## Caenorhabditis elegans adbp-1 – Adr-2-binding protein 1

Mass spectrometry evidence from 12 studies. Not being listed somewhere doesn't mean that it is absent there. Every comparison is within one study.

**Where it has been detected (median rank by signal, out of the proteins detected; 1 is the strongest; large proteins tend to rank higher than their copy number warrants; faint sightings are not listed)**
- young adult [#1400 of 5400 (1 study)]
- gonad [#1900 of 2700 (1 study)]
- whole organism [#2500 of 4800 (2 studies, 1800 to 3100)]
- L4 larva [#2800 of 6000 (1 study)]
- whole body [#3000 of 5200 (5 studies, 2500 to 3700)]
- whole animal [#3700 of 6000 (1 study)]

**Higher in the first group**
- whole adult C. elegans worms | day 5 vs day 1 of adulthood, wild type | 1.8× (n=4)
- whole adult C. elegans worms | daf-2(e1370) vs wild type, both at day 15 of adulthood | 2.2× (n=4)

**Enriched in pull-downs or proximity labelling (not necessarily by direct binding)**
- streptavidin pull-downs of biotinylated proteins from whole Caenorhabditis elegans animals | DAF-16::TurboID pull-down in daf-2(e1370) vs control line pull-down | quantified only in DAF-16 daf-2 (n=3)
- TurboID proximity-labelling pull-downs from adult Caenorhabditis elegans | TurboID::NPP-14 pull-down vs TurboID::PIE-1 3'UTR control | 9.4× (n=3)